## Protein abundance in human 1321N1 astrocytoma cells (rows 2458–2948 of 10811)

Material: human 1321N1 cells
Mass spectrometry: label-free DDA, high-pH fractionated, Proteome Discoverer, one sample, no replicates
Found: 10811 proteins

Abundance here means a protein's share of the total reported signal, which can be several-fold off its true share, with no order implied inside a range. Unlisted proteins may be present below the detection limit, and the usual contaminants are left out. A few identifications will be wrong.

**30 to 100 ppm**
AASS Alpha-aminoadipic semialdehyde synthase, mitochondrial
ABCC1 Multidrug resistance-associated protein 1
ABCD3 ATP-binding cassette sub-family D member 3
ABHD11 sn-1-specific diacylglycerol lipase ABHD11
ABI1 Abl interactor 1
ACADSB Short/branched chain specific acyl-CoA dehydrogenase, mitochondrial
ACE Angiotensin-converting enzyme
ACOT13 Acyl-coenzyme A thioesterase 13
ACSL4 Long-chain-fatty-acid--CoA ligase 4
ADA Adenosine deaminase
ADAM17 Disintegrin and metalloproteinase domain-containing protein 17
ADAM9 Disintegrin and metalloproteinase domain-containing protein 9
ADI1 Acireductone dioxygenase
AK6 Adenylate kinase isoenzyme 6
AKAP12 A-kinase anchor protein 12
AKT1S1 Proline-rich AKT1 substrate 1
ALAD Delta-aminolevulinic acid dehydratase
ALDH16A1 Aldehyde dehydrogenase family 16 member A1
AMDHD2 N-acetylglucosamine-6-phosphate deacetylase
ANKRD44 Serine/threonine-protein phosphatase 6 regulatory ankyrin repeat subunit B
ANKRD52 Serine/threonine-protein phosphatase 6 regulatory ankyrin repeat subunit C
AP1G1 AP-1 complex subunit gamma-1
APOBEC3B DNA dC->dU-editing enzyme APOBEC-3B
ARF3 ADP-ribosylation factor 3
ARFGAP3 ADP-ribosylation factor GTPase-activating protein 3
ARFGEF1 Brefeldin A-inhibited guanine nucleotide-exchange protein 1
ARID1B AT-rich interactive domain-containing protein 1B
ARIH2 E3 ubiquitin-protein ligase ARIH2
ARL6IP1 ADP-ribosylation factor-like protein 6-interacting protein 1
ARL6IP5 PRA1 family protein 3
ARMC8 Armadillo repeat-containing protein 8
ARPC1A Actin-related protein 2/3 complex subunit 1A
ASL Argininosuccinate lyase
ATP1A3 Sodium/potassium-transporting ATPase subunit alpha-3
ATP1B1 Sodium/potassium-transporting ATPase subunit beta-1
ATP2C1 Calcium-transporting ATPase type 2C member 1
ATP5F1D ATP synthase F(1) complex subunit delta, mitochondrial
ATP5MG ATP synthase F(0) complex subunit g, mitochondrial
ATP6V1D V-type proton ATPase subunit D
ATR Serine/threonine-protein kinase ATR
BCAT2 Branched-chain-amino-acid aminotransferase, mitochondrial
BIN1 Myc box-dependent-interacting protein 1
BNIP1 Vesicle transport protein SEC20
BPNT2 Golgi-resident adenosine 3',5'-bisphosphate 3'-phosphatase
BRCA1 Breast cancer type 1 susceptibility protein
BUB1B Mitotic checkpoint serine/threonine-protein kinase BUB1 beta
BUD31 Protein BUD31 homolog
C11orf68 UPF0696 protein C11orf68
C19orf53 Leydig cell tumor 10 kDa protein homolog
C9orf72 Guanine nucleotide exchange factor C9orf72
CAMK2B Calcium/calmodulin-dependent protein kinase type II subunit beta
CAPN7 Calpain-7
CAVIN2 Caveolae-associated protein 2
CBFB Core-binding factor subunit beta
CBR3 Carbonyl reductase [NADPH] 3
CCDC25 Coiled-coil domain-containing protein 25
CD109 CD109 antigen
CD47 Leukocyte surface antigen CD47
CDC23 Cell division cycle protein 23 homolog
CDC34 Ubiquitin-conjugating enzyme E2 R1
CDC40 Pre-mRNA-processing factor 17
CDC42BPA Serine/threonine-protein kinase MRCK alpha
CDC42BPB Serine/threonine-protein kinase MRCK beta
CDCA2 Cell division cycle-associated protein 2
CDK12 Cyclin-dependent kinase 12
CDK5 Cyclin-dependent kinase 5
CDK9 Cyclin-dependent kinase 9
CEBPB CCAAT/enhancer-binding protein beta
CENPE Centromere-associated protein E
CHAF1A Chromatin assembly factor 1 subunit A
CHD1L Chromodomain-helicase-DNA-binding protein 1-like
CHD3 Chromodomain-helicase-DNA-binding protein 3
CHMP3 Charged multivesicular body protein 3
CHMP4A Charged multivesicular body protein 4a
CHMP7 Charged multivesicular body protein 7
CHRAC1 Chromatin accessibility complex protein 1
CHTF18 Chromosome transmission fidelity protein 18 homolog
CIAO2B Cytosolic iron-sulfur assembly component 2B
CLCC1 Chloride channel CLIC-like protein 1
CLCN7 H(+)/Cl(-) exchange transporter 7
CLPTM1 Putative lipid scramblase CLPTM1
CLSPN Claspin
CMTR1 Cap-specific mRNA (nucleoside-2'-O-)-methyltransferase 1
CNBP CCHC-type zinc finger nucleic acid binding protein
CNOT2 CCR4-NOT transcription complex subunit 2
CNPY3 Protein canopy homolog 3
CNRIP1 CB1 cannabinoid receptor-interacting protein 1
CNTNAP1 Contactin-associated protein 1
COG4 Conserved oligomeric Golgi complex subunit 4
COG7 Conserved oligomeric Golgi complex subunit 7
COL11A1 Collagen alpha-1(XI) chain
COQ8A Atypical kinase COQ8A, mitochondrial
COX5B Cytochrome c oxidase subunit 5B, mitochondrial
COX6A1 Cytochrome c oxidase subunit 6A1, mitochondrial
COX6B1 Cytochrome c oxidase subunit 6B1
CPA4 Carboxypeptidase A4
CPT1A Carnitine O-palmitoyltransferase 1, liver isoform
CRYBG3 Very large A-kinase anchor protein
CSRP2 Cysteine and glycine-rich protein 2
CSTF2 Cleavage stimulation factor subunit 2
CTBP2 C-terminal-binding protein 2
CTCF Transcriptional repressor CTCF
CTTNBP2NL CTTNBP2 N-terminal-like protein
CYB5R1 NADH-cytochrome b5 reductase 1
CYP20A1 Cytochrome P450 20A1
DAXX Death domain-associated protein 6
DBR1 Lariat debranching enzyme
DCTN3 Dynactin subunit 3
DCXR L-xylulose reductase
DDI2 Protein DDI1 homolog 2
DDR2 Discoidin domain-containing receptor 2
DDX19A ATP-dependent RNA helicase DDX19A
DHX33 ATP-dependent RNA helicase DHX33
DHX37 Probable ATP-dependent RNA helicase DHX37
DIAPH2 Protein diaphanous homolog 2
DICER1 Endoribonuclease Dicer
DLC1 Rho GTPase-activating protein 7
DMD Dystrophin
DNAJB12 DnaJ homolog subfamily B member 12
DNAJC11 DnaJ homolog subfamily C member 11
DNMT3A DNA (cytosine-5)-methyltransferase 3A
DPYD Dihydropyrimidine dehydrogenase [NADP(+)]
DPYSL4 Dihydropyrimidinase-related protein 4
DUSP12 Dual specificity protein phosphatase 12
DYNLL2 Dynein light chain 2, cytoplasmic
ECH1 Delta(3,5)-Delta(2,4)-dienoyl-CoA isomerase, mitochondrial
ECT2 Protein ECT2
EDEM3 ER degradation-enhancing alpha-mannosidase-like protein 3
EEF1E1 Eukaryotic translation elongation factor 1 epsilon-1
EEFSEC Selenocysteine-specific elongation factor
EHMT1 Histone-lysine N-methyltransferase EHMT1
EHMT2 Histone-lysine N-methyltransferase EHMT2
EIF4E2 Eukaryotic translation initiation factor 4E type 2
EIF4ENIF1 Eukaryotic translation initiation factor 4E transporter
EMC7 Endoplasmic reticulum membrane protein complex subunit 7
EML3 Echinoderm microtubule-associated protein-like 3
ENY2 Transcription and mRNA export factor ENY2
EPB41L1 Band 4.1-like protein 1
EPPK1 Epiplakin
ERCC5 DNA excision repair protein ERCC-5
ESPL1 Separin
EXOC1 Exocyst complex component 1
EXOC2 Exocyst complex component 2
EXOSC5 Exosome complex component RRP46
FAH Fumarylacetoacetase
FAM114A1 Protein NOXP20
FAM98B Protein FAM98B
FBXO22 F-box only protein 22
FBXO30 F-box only protein 30
FDXR NADPH:adrenodoxin oxidoreductase, mitochondrial
FIBP Acidic fibroblast growth factor intracellular-binding protein
FKBP2 Peptidyl-prolyl cis-trans isomerase FKBP2
FKBP8 Peptidyl-prolyl cis-trans isomerase FKBP8
FMR1 Fragile X messenger ribonucleoprotein 1
FOXK1 Forkhead box protein K1
FTH1 Ferritin heavy chain
FZD6 Frizzled-6
GEMIN4 Gem-associated protein 4
GIT1 ARF GTPase-activating protein GIT1
GK Glycerol kinase
GLDC Glycine dehydrogenase (decarboxylating), mitochondrial
GLG1 Golgi apparatus protein 1
GLYR1 Cytokine-like nuclear factor N-PAC
GNA11 Guanine nucleotide-binding protein subunit alpha-11
GNA13 Guanine nucleotide-binding protein subunit alpha-13
GNS N-acetylglucosamine-6-sulfatase
GOLIM4 Golgi integral membrane protein 4
GPATCH11 G patch domain-containing protein 11
GPATCH8 G patch domain-containing protein 8
GPC1 Glypican-1
GPCPD1 Glycerophosphocholine phosphodiesterase GPCPD1
GPD1L Glycerol-3-phosphate dehydrogenase 1-like protein
GPD2 Glycerol-3-phosphate dehydrogenase, mitochondrial
GSK3B Glycogen synthase kinase-3 beta
HARS2 Histidine--tRNA ligase, mitochondrial
HAUS1 HAUS augmin-like complex subunit 1
HAUS5 HAUS augmin-like complex subunit 5
HAX1 HCLS1-associated protein X-1
HDAC7 Histone deacetylase 7
HDGFL2 Hepatoma-derived growth factor-related protein 2
HEBP1 Heme-binding protein 1
HECTD3 E3 ubiquitin-protein ligase HECTD3
HIBCH 3-hydroxyisobutyryl-CoA hydrolase, mitochondrial
HIRIP3 HIRA-interacting protein 3
HOMER3 Homer protein homolog 3
HPS6 BLOC-2 complex member HPS6
HSF1 Heat shock factor protein 1
HSPG2 Basement membrane-specific heparan sulfate proteoglycan core protein
HTATSF1 17S U2 SnRNP complex component HTATSF1
HTRA2 Serine protease HTRA2, mitochondrial
HTT Huntingtin
IMP3 U3 small nucleolar ribonucleoprotein protein IMP3
IMP4 U3 small nucleolar ribonucleoprotein protein IMP4
INPP5J Phosphatidylinositol 4,5-bisphosphate 5-phosphatase A
INTS10 Integrator complex subunit 10
INTS13 Integrator complex subunit 13
INTS14 Integrator complex subunit 14
IPO8 Importin-8
IST1 IST1 homolog
ITCH E3 ubiquitin-protein ligase Itchy homolog
ITGA2 Integrin alpha-2
ITSN2 Intersectin-2
IVD Isovaleryl-CoA dehydrogenase, mitochondrial
JUN Transcription factor Jun
KCTD3 BTB/POZ domain-containing protein KCTD3
KIAA1671 Uncharacterized protein KIAA1671
KIDINS220 Kinase D-interacting substrate of 220 kDa
KIF1B Kinesin-like protein KIF1B
KIF5C Kinesin heavy chain isoform 5C
KMT2A Histone-lysine N-methyltransferase 2A
KNOP1 Lysine-rich nucleolar protein 1
KPNA6 Importin subunit alpha-7
KYNU Kynureninase
L2HGDH L-2-hydroxyglutarate dehydrogenase, mitochondrial
LACTB Serine beta-lactamase-like protein LACTB, mitochondrial
LANCL1 Glutathione S-transferase LANCL1
LDLR Low-density lipoprotein receptor
LEO1 RNA polymerase-associated protein LEO1
LMAN2L VIP36-like protein
LRRC41 Leucine-rich repeat-containing protein 41
LSM12 Protein LSM12
LSM14A Protein LSM14 homolog A
LSM3 U6 snRNA-associated Sm-like protein LSm3
LUC7L Putative RNA-binding protein Luc7-like 1
LUC7L3 Luc7-like protein 3
MAD2L1 Mitotic spindle assembly checkpoint protein MAD2A
MAGED2 Melanoma-associated antigen D2
MAN2A1 Alpha-mannosidase 2
MAP1S Microtubule-associated protein 1S
MAP7D3 MAP7 domain-containing protein 3
MAPKAPK3 MAP kinase-activated protein kinase 3
MARK2 Serine/threonine-protein kinase MARK2
MCAT Malonyl-CoA-acyl carrier protein transacylase, mitochondrial
MCM3AP Germinal-center associated nuclear protein
MED12 Mediator of RNA polymerase II transcription subunit 12
MED17 Mediator of RNA polymerase II transcription subunit 17
MED20 Mediator of RNA polymerase II transcription subunit 20
MFAP1 Microfibrillar-associated protein 1
MFN1 Mitofusin-1
MICALL1 MICAL-like protein 1
MIOS GATOR2 complex protein MIOS
MLKL Mixed lineage kinase domain-like protein
MOCS3 Adenylyltransferase and sulfurtransferase MOCS3
MON2 Protein MON2 homolog
MORF4L1 Mortality factor 4-like protein 1
MRPL1 Large ribosomal subunit protein uL1m
MRPL13 Large ribosomal subunit protein uL13m
MRPL17 Large ribosomal subunit protein bL17m
MRPL37 Large ribosomal subunit protein mL37
MRPL58 Large ribosomal subunit protein mL62
MRPS23 Small ribosomal subunit protein mS23
MRPS27 Small ribosomal subunit protein mS27
MRPS28 Small ribosomal subunit protein bS1m
MRPS30 Large ribosomal subunit protein mL65
MRPS6 Small ribosomal subunit protein bS6m
MRRF Ribosome-recycling factor, mitochondrial
MSI2 RNA-binding protein Musashi homolog 2
MTCL2 Microtubule cross-linking factor 2
MTR Methionine synthase
MYD88 Myeloid differentiation primary response protein MyD88
MYH14 Myosin-14
NAA30 N-alpha-acetyltransferase 30
NAA35 N-alpha-acetyltransferase 35, NatC auxiliary subunit
NACC1 Nucleus accumbens-associated protein 1
NBEAL2 Neurobeachin-like protein 2
NCAPD3 Condensin-2 complex subunit D3
NDE1 Nuclear distribution protein nudE homolog 1
NDUFA5 NADH dehydrogenase [ubiquinone] 1 alpha subcomplex subunit 5
NDUFAB1 Acyl carrier protein, mitochondrial
NDUFAF7 Protein arginine methyltransferase NDUFAF7, mitochondrial
NEDD4L E3 ubiquitin-protein ligase NEDD4-like
NEK9 Serine/threonine-protein kinase Nek9
NF2 Merlin
NFS1 Cysteine desulfurase
NKRF NF-kappa-B-repressing factor
NME7 Nucleoside diphosphate kinase homolog 7
NOB1 RNA-binding protein NOB1
NOL9 Polynucleotide 5'-hydroxyl-kinase NOL9
NPTN Neuroplastin
NT5C 5'(3')-deoxyribonucleotidase, cytosolic type
NT5C2 Cytosolic purine 5'-nucleotidase
NT5C3A Cytosolic 5'-nucleotidase 3A
NUSAP1 Nucleolar and spindle-associated protein 1
OAS3 2'-5'-oligoadenylate synthase 3
OGFR Opioid growth factor receptor
OSBP Oxysterol-binding protein 1
OSBPL1A Oxysterol-binding protein-related protein 1
OSGEP tRNA N6-adenosine threonylcarbamoyltransferase
P4HA2 Prolyl 4-hydroxylase subunit alpha-2
PACSIN3 Protein kinase C and casein kinase substrate in neurons protein 3
PAFAH1B2 Platelet-activating factor acetylhydrolase IB subunit alpha2
PAK1IP1 p21-activated protein kinase-interacting protein 1
PALS2 Protein PALS2
PCF11 Pre-mRNA cleavage complex 2 protein Pcf11
PCTP Phosphatidylcholine transfer protein
PEA15 Astrocytic phosphoprotein PEA-15
PELO Protein pelota homolog
PEX14 Peroxisomal membrane protein PEX14
PFDN1 Prefoldin subunit 1
PFDN6 Prefoldin subunit 6
PGRMC2 Membrane-associated progesterone receptor component 2
PHIP PH-interacting protein
PHRF1 PHD and RING finger domain-containing protein 1
PITHD1 PITH domain-containing protein 1
PITPNA Phosphatidylinositol transfer protein alpha isoform
PKN1 Serine/threonine-protein kinase N1
PLAA Phospholipase A-2-activating protein
PLAUR Urokinase plasminogen activator surface receptor
PLCH1 1-phosphatidylinositol 4,5-bisphosphate phosphodiesterase eta-1
PLS1 Plastin-1
PMS1 PMS1 protein homolog 1
POLD2 DNA polymerase delta subunit 2
POLE DNA polymerase epsilon catalytic subunit A
POLR3B DNA-directed RNA polymerase III subunit RPC2
POLR3C DNA-directed RNA polymerase III subunit RPC3
POLRMT DNA-directed RNA polymerase, mitochondrial
PPAN Suppressor of SWI4 1 homolog
PPFIA1 Liprin-alpha-1
PPIL4 Peptidyl-prolyl cis-trans isomerase-like 4
PPIP5K2 Inositol hexakisphosphate and diphosphoinositol-pentakisphosphate kinase 2
PPM1A Protein phosphatase 1A
PPP2R5D Serine/threonine-protein phosphatase 2A 56 kDa regulatory subunit delta isoform
PPT1 Palmitoyl-protein thioesterase 1
PPWD1 Peptidylprolyl isomerase domain and WD repeat-containing protein 1
PRCC Proline-rich protein PRCC
PRKCA Protein kinase C alpha type
PRKCI Protein kinase C iota type
PROCR Endothelial protein C receptor
PRPS2 Ribose-phosphate pyrophosphokinase 2
PSMB8 Proteasome subunit beta type-8
PSMG3 Proteasome assembly chaperone 3
PSMG4 Proteasome assembly chaperone 4
PSPC1 Paraspeckle component 1
PTGES2 Prostaglandin E synthase 2
PUS1 Pseudouridylate synthase 1 homolog
PVR Poliovirus receptor
PWP1 Periodic tryptophan protein 1 homolog
QSOX2 Sulfhydryl oxidase 2
RAB10 Ras-related protein Rab-10
RAB23 Ras-related protein Rab-23
RAB34 Ras-related protein Rab-34
RABEP1 Rab GTPase-binding effector protein 1
RABEP2 Rab GTPase-binding effector protein 2
RABGGTA Geranylgeranyl transferase type-2 subunit alpha
RALA Ras-related protein Ral-A
RAP1A Ras-related protein Rap-1A
RAPH1 Ras-associated and pleckstrin homology domains-containing protein 1
RASAL2 Ras GTPase-activating protein nGAP
RBBP6 E3 ubiquitin-protein ligase RBBP6
RBM12B RNA-binding protein 12B
RBM42 RNA-binding protein 42
RBM5 RNA-binding protein 5
RCC1L RCC1-like G exchanging factor-like protein
RCL1 RNA 3'-terminal phosphate cyclase-like protein
REXO2 Oligoribonuclease, mitochondrial
RFC1 Replication factor C subunit 1
RING1 E3 ubiquitin-protein ligase RING1
RIOX2 Ribosomal oxygenase 2
RIPK1 Receptor-interacting serine/threonine-protein kinase 1
RNF123 E3 ubiquitin-protein ligase RNF123
RNF31 E3 ubiquitin-protein ligase RNF31
RRP8 Ribosomal RNA-processing protein 8
S100A4 Protein S100-A4
SACS Sacsin
SAP30BP SAP30-binding protein
SAR1B Small COPII coat GTPase SAR1B
SARM1 NAD(+) hydrolase SARM1
SCARB2 Lysosome membrane protein 2
SCO1 Protein SCO1 homolog, mitochondrial
SCP2 Sterol carrier protein 2
SCYL2 SCY1-like protein 2
SDAD1 Protein SDA1 homolog
SEC14L1 SEC14-like protein 1
SF3B5 Splicing factor 3B subunit 5
SH3GLB1 Endophilin-B1
SLC16A1 Monocarboxylate transporter 1
SLC25A10 Mitochondrial dicarboxylate carrier
SLC30A1 Proton-coupled zinc antiporter SLC30A1
SLC5A6 Sodium-dependent multivitamin transporter
SMARCA2 SWI/SNF-related matrix-associated actin-dependent regulator of chromatin subfamily A member 2
SMARCAD1 SWI/SNF-related matrix-associated actin-dependent regulator of chromatin subfamily A containing DEAD/H box 1
SMARCD1 SWI/SNF-related matrix-associated actin-dependent regulator of chromatin subfamily D member 1
SMNDC1 Survival of motor neuron-related-splicing factor 30
SNAP29 Synaptosomal-associated protein 29
SNRPB2 U2 small nuclear ribonucleoprotein B''
SNRPC U1 small nuclear ribonucleoprotein C
SNX12 Sorting nexin-12
SNX17 Sorting nexin-17
SNX27 Sorting nexin-27
SP100 Nuclear autoantigen Sp-100
SPC25 Kinetochore protein Spc25
SPCS1 Signal peptidase complex subunit 1
SPDL1 Protein Spindly
SPIN1 Spindlin-1
SRBD1 S1 RNA-binding domain-containing protein 1
SRCAP Helicase SRCAP
SRGAP1 SLIT-ROBO Rho GTPase-activating protein 1
SRPK1 SRSF protein kinase 1
SRPK2 SRSF protein kinase 2
SSU72 RNA polymerase II subunit A C-terminal domain phosphatase SSU72
STAG2 Cohesin subunit SA-2
STAM2 Signal transducing adapter molecule 2
STAU2 Double-stranded RNA-binding protein Staufen homolog 2
STK24 Serine/threonine-protein kinase 24
STRN4 Striatin-4
STX10 Syntaxin-10
STX4 Syntaxin-4
STX5 Syntaxin-5
SUGP1 SURP and G-patch domain-containing protein 1
SUMF2 Inactive C-alpha-formylglycine-generating enzyme 2
SUMO2 Small ubiquitin-related modifier 2
SUPV3L1 ATP-dependent RNA helicase SUPV3L1, mitochondrial
TAB1 TGF-beta-activated kinase 1 and MAP3K7-binding protein 1
TAF15 TATA-binding protein-associated factor 2N
TAF6 Transcription initiation factor TFIID subunit 6
TAF8 Transcription initiation factor TFIID subunit 8
TASOR2 Protein TASOR 2
TAX1BP1 Tax1-binding protein 1
TBC1D4 TBC1 domain family member 4
TBC1D5 TBC1 domain family member 5
TERF2IP Telomeric repeat-binding factor 2-interacting protein 1
THOC2 THO complex subunit 2
THOC5 THO complex subunit 5
THUMPD3 tRNA (guanine(6)-N(2))-methyltransferase THUMP3
THY1 Thy-1 membrane glycoprotein
TIA1 Cytotoxic granule associated RNA binding protein TIA1
TIGAR Fructose-2,6-bisphosphatase TIGAR
TM9SF1 Transmembrane 9 superfamily member 1
TM9SF4 Transmembrane 9 superfamily member 4
TMED2 Transmembrane emp24 domain-containing protein 2
TMED4 Transmembrane emp24 domain-containing protein 4
TMEM165 Putative divalent cation/proton antiporter TMEM165
TMEM237 Transmembrane protein 237
TMX2 Thioredoxin-related transmembrane protein 2
TNC Tenascin
TOM1 Target of Myb1 membrane trafficking protein
TOMM22 Mitochondrial import receptor subunit TOM22 homolog
TONSL Tonsoku-like protein
TOR1A Torsin-1A
TP53BP2 Apoptosis-stimulating of p53 protein 2
TP53I3 Quinone oxidoreductase PIG3
TP53RK EKC/KEOPS complex subunit TP53RK
TPMT Thiopurine S-methyltransferase
TRADD Tumor necrosis factor receptor type 1-associated DEATH domain protein
TRAPPC3 Trafficking protein particle complex subunit 3
TRIM26 Tripartite motif-containing protein 26
TRPS1 Zinc finger transcription factor Trps1
TTK Dual specificity protein kinase TTK
UBE2T Ubiquitin-conjugating enzyme E2 T
UBL5 Ubiquitin-like protein 5
UBQLN4 Ubiquilin-4
UBR3 E3 ubiquitin-protein ligase UBR3
UBXN7 UBX domain-containing protein 7
UFSP2 Ufm1-specific protease 2
UQCRH Cytochrome b-c1 complex subunit 6, mitochondrial
UQCRQ Cytochrome b-c1 complex subunit 8
USE1 Vesicle transport protein USE1
USP16 Ubiquitin carboxyl-terminal hydrolase 16
USP34 Ubiquitin carboxyl-terminal hydrolase 34
USP42 Ubiquitin carboxyl-terminal hydrolase 42
USP8 Ubiquitin carboxyl-terminal hydrolase 8
UTP6 U3 small nucleolar RNA-associated protein 6 homolog
VAC14 Protein VAC14 homolog
VAPB Vesicle-associated membrane protein-associated protein B/C
VDAC3 Non-selective voltage-gated ion channel VDAC3
VPS11 Vacuolar protein sorting-associated protein 11 homolog
VPS13A Intermembrane lipid transfer protein VPS13A
VPS16 Vacuolar protein sorting-associated protein 16 homolog
VPS29 Vacuolar protein sorting-associated protein 29
VPS53 Vacuolar protein sorting-associated protein 53 homolog
VWA8 von Willebrand factor A domain-containing protein 8
WASL Actin nucleation-promoting factor WASL
WDFY1 WD repeat and FYVE domain-containing protein 1
WDR11 WD repeat-containing protein 11
WDR4 tRNA (guanine-N(7)-)-methyltransferase non-catalytic subunit WDR4
WDR44 WD repeat-containing protein 44
WDR70 WD repeat-containing protein 70
XRN1 5'-3' exoribonuclease 1
YAP1 Transcriptional coactivator YAP1
YIPF3 Protein YIPF3
YRDC Threonylcarbamoyl-AMP synthase
YY1 Transcriptional repressor protein YY1
ZBTB40 Zinc finger and BTB domain-containing protein 40
ZC3H7A Zinc finger CCCH domain-containing protein 7A
ZC3H7B Zinc finger CCCH domain-containing protein 7B
ZFP36L2 mRNA decay activator protein ZFP36L2
ZNF48 Zinc finger protein 48
ZNF512 Zinc finger protein 512
ZNF593 Zinc finger protein 593
ZNF787 Zinc finger protein 787
ZNHIT6 Box C/D snoRNA protein 1